**Synaptotagmin-7 (Syt7) in Rattus norvegicus [Q62747]**

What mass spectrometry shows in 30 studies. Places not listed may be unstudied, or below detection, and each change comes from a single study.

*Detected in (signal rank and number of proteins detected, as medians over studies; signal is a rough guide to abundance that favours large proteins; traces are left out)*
• lateral septum	rank 790 of 3800 (1 study)
• frontal cortex	rank 1100 of 5800 (2 studies, 790 to 1400)
• INS-1E cells	rank 1900 of 10000 (1 study)
• nucleus accumbens	rank 1500 of 5900 (2 studies, 1400 to 1500)
• brain	rank 1100 of 3300 (5 studies, 620 to 2100)
• hippocampus	rank 1400 of 4600 (8 studies, middle half 1200 to 1700)
• INS-1 cells	rank 1400 of 5000 (1 study)
• neurointermediate lobe of pituitary	rank 1800 of 7400 (2 studies, 1500 to 2200)
• cerebellum molecular layer	rank 1600 of 5100 (1 study)
• spinal cord	rank 1700 of 5500 (4 studies, 1400 to 3200)
• neocortex	rank 1300 of 3300 (1 study)
• medial amygdala	rank 1900 of 4500 (1 study)
• INS-1 832/13 cells	rank 1600 of 3200 (1 study)
• cerebral cortex	rank 2000 of 3900 (1 study)
• cerebellar white matter	rank 2500 of 4900 (1 study)
• medial prefrontal cortex	rank 2500 of 4500 (1 study)

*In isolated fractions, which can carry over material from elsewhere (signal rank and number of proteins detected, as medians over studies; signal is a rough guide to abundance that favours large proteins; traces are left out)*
• frontal cortex, synaptosomes	rank 520 of 6700 (1 study)
• INS-1E cells, membranes	rank 960 of 9300 (1 study)
• hippocampus, synaptoneurosomes	rank 680 of 3800 (1 study)
• INS-1E cells, nucleus	rank 1500 of 9300 (1 study)

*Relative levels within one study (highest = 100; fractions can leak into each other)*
• fractions of INS-1E cells: membranes 100, nucleus 79, whole 44, cytoplasm 22

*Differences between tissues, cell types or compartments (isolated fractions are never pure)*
• Rattus norvegicus INS-1E cells | cytoplasm vs total lysate | 2.6-fold lower (n=3)
• Rattus norvegicus INS-1E cells | membrane fraction vs total lysate | 1.9-fold higher (n=3)
• Rattus norvegicus INS-1E cells | nucleus vs total lysate | 1.7-fold higher (n=3)
• Rattus norvegicus | liver vs brain | quantified only in brain (n=8, technical repeats)